Glycine max I1LS42, dihydroorotase

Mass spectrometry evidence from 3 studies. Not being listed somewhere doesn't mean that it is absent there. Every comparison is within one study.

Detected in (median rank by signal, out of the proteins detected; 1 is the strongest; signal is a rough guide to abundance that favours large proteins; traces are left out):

• leaf  #2300 of 7200 (1 study)
• seed  #2100 of 3500 (1 study)
• alternative protein food  #2300 of 4300 (1 study)